Chlorocebus sabaeus NUDT9, Nudix hydrolase 9

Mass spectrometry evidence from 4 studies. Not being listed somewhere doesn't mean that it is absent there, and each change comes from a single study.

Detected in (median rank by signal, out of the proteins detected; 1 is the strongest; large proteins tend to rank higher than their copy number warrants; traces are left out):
Vero E6 cells | #1500 of 5100 (2 studies, 340 to 2600)
Vero E6 cells (Chlorocebus sabaeus with Severe acute respiratory syndrome coronavirus 2) | #2300 of 4400 (3 studies, 360 to 2600)
COS-7 cells | #3300 of 7900 (1 study)